== Trafficking protein particle complex subunit-like protein (ROG2), Arabidopsis thaliana [F4JXM9] ==

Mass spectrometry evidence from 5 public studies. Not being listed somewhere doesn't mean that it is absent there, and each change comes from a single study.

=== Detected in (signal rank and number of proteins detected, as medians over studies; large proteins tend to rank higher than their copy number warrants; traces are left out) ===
seed	no. 2100 of 7800 (1 study)
seedling	no. 3400 of 6300 (2 studies, 3300 to 3500)
root	no. 3100 of 4800 (1 study)

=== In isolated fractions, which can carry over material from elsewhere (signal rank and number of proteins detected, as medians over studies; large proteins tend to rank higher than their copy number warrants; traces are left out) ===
seed, polysomes	no. 1400 of 6400 (1 study)